Title: GZMH – Granzyme H, Homo sapiens

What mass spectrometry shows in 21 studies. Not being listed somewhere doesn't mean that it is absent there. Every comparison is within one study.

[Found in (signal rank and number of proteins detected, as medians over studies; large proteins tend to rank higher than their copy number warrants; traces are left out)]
- skin mast cells | no. 50 of 2900 (1 study)
- adipose tissue mast cells | no. 65 of 3000 (1 study)
- T cells | no. 190 of 5100 (3 studies, 100 to 1800)
- CD8+ T cells | no. 550 of 2400 (2 studies, 520 to 580)
- peripheral blood mononuclear cells | no. 940 of 6100 (4 studies, 760 to 1300)
- CD3+ T cells | no. 700 of 3100 (1 study)
- CD4+CCR6+ T cells | no. 940 of 5000 (1 study)
- CD8+ CAR-T cells | no. 1400 of 6400 (1 study)
- lymphoma cell lines | no. 1700 of 9100 (1 study)
- pleura | no. 2200 of 5500 (1 study)
- intermediate monocytes | no. 2700 of 4100 (1 study)
- head and neck squamous cell carcinoma tumor | no. 4800 of 9200 (1 study)
- AML cells | no. 3900 of 6000 (1 study)
- CD34+ hematopoietic stem/progenitor cells | no. 4800 of 7000 (1 study)

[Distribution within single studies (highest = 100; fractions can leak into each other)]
- Kupffer cells 100

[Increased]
- IL-2 expanded human MAIT cells isolated from blood and cultured | stimulation (anti-CD3/CD28, IL-12, IL-18, 18 h) vs IL-2 only | 3.2× (n=4)

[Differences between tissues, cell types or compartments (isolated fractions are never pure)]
- FACS-sorted T cell populations from peripheral blood of healthy adult volunteers | MAIT cells vs non-MAIT CD3+ T cells | quantified only in CD3 T cells (n=3)
- FACS-sorted T cell populations from peripheral blood of healthy adult volunteers | MAIT cells vs non-MAIT CD8+ T cells | quantified only in CD8 T cells (n=3)
- Homo sapiens CD4+ T cells | nucleus vs cytosol, resting cells | 2.2× higher (n=3)
- Homo sapiens | CD8+ T cells vs B cells | quantified only in CD8 T cells (n=4)
- Homo sapiens | monocytes vs CD8+ T cells | quantified only in CD8 T cells (n=4)